## Hdac1, Histone deacetylase 1 in Rattus norvegicus

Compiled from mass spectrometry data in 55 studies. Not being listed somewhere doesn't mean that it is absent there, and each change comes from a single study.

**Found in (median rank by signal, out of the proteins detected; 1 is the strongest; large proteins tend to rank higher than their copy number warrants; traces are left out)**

* thymus; #290 of 3800 (1 study)
* heart primordium; #670 of 7200 (1 study)
* INS-1 832/13 cells; #490 of 3200 (1 study)
* INS-1 cells; #650 of 5000 (1 study)
* INS-1E cells; #810 of 6300 (2 studies, 660 to 960)
* astrocytes; #760 of 3700 (1 study)
* primitive heart tube; #1100 of 7100 (1 study)
* NR8383 cells; #1100 of 6000 (1 study)
* lung; #1000 of 5100 (3 studies, 940 to 1700)
* testis; #810 of 3000 (4 studies, 310 to 910)
* spleen; #880 of 2600 (1 study)
* cardiomyocytes; #1500 of 5500 (1 study)
* glomerulus; #1600 of 6200 (1 study)
* cerebellum molecular layer; #1400 of 5100 (1 study)
* ovary; #1000 of 2400 (1 study)
* skeletal muscle; #1300 of 3400 (1 study)
* neurointermediate lobe of pituitary; #1900 of 7400 (2 studies, 1600 to 2200)
* kidney; #1500 of 4000 (6 studies, 730 to 2300)
* cerebellar white matter; #1700 of 4900 (1 study)
* colon; #1000 of 1800 (1 study)
* biotube graft; #1000 of 1600 (1 study)
* PC12 cells; #1600 of 3600 (3 studies, 1100 to 2300)
* lateral septum; #1700 of 3800 (1 study)
* cultured neuronal cells; #2200 of 6300 (1 study)
* RCS cells; #1600 of 3400 (1 study)
* spinal cord; #2000 of 4900 (3 studies, 1900 to 4200)
* bone marrow mesenchymal stromal cells; #2600 of 7300 (1 study)
* liver; #1600 of 2900 (8 studies, middle half 1300 to 1900)
* spermatocytes; #2100 of 4300 (1 study)
* kidney tubules; #2400 of 5900 (1 study)
* prostate; #2000 of 3900 (1 study)
* spermatids; #2100 of 4200 (1 study)
* submandibular gland; #2300 of 4700 (1 study)
* brain; #1800 of 2800 (3 studies, 760 to 1900)
* heart; #2400 of 4600 (3 studies, 2300 to 2500)
* frontal cortex; #2500 of 4800 (1 study)
* hippocampus; #3300 of 8000 (3 studies, 2200 to 4300)
* heart left ventricle; #2200 of 3400 (1 study)
* Sertoli cells; #2600 of 4400 (1 study)

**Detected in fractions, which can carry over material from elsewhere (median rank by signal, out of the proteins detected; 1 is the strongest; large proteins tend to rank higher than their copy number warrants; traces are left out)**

* INS-1E cells, nucleus; #240 of 9300 (1 study)
* INS-1E cells, membranes; #450 of 9300 (1 study)
* spermatids, manchette; #420 of 1700 (1 study)
* INS-1E cells, cytoplasm; #1600 of 6800 (1 study)
* L6 myoblasts, membranes; #1500 of 6200 (1 study)

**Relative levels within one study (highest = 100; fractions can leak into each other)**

* testis 100, spleen 83, lung 79, kidney 34, down to heart 18
* testis 100, lung 69, kidney 51, skeletal muscle 50
* microvascular fragment spheroids 100, angiotumoroids 74, tumor cell spheroids 34
* fractions of INS-1E cells: nucleus 100, membranes 26, whole 17, cytoplasm 7

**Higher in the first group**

* angiotumoroid (tumor cells plus microvascular fragments) vs tumor cell spheroid — angiotumoroids of primary rat breast tumor cells co-cultured with adipose-derived microvascular fragments in low-attachment culture vs spheroids of primary rat breast tumor cells grown in low-attachment culture — 2.1x (n=4)
* Tbx18 transduction vs GFP transduction — neonatal rat ventricular myocytes in culture — 1.4x (n=5)

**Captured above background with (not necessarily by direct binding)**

* AKAP2 immunoprecipitation vs control IgG — anti-AKAP2 immunoprecipitations from primary rat cardiac fibroblasts — quantified only in AKAP2 IP (n=3)

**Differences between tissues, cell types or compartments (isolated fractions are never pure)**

* defect callus with scaffold vs contralateral bone, diabetic rats, 21 days — femoral bone tissue of rats — 1.4x lower (n=4)
* cytoplasm vs total lysate — Rattus norvegicus INS-1E cells — 3.4x lower (n=3)
* nucleus vs total lysate — Rattus norvegicus INS-1E cells — 5.3x higher (n=3)
* kidney vs lung — Rattus norvegicus — 2.1x lower (n=8, technical repeats)
* tubules vs glomeruli, after ex vivo perifusion — Rattus norvegicus — 2.3x lower (n=3)
* testis vs liver, both fresh frozen — Rattus norvegicus — 2.7x higher (n=4)
* testis vs kidney — Rattus norvegicus — 2x higher (n=4)
* testis vs liver — Rattus norvegicus — 2.3x higher (n=3)

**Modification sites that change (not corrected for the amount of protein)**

* S406 phosphorylation (Q4QQW4): hyperosmotic stress vs untreated — differentiated rat L6 myotubes — 2.5x lower (n=3)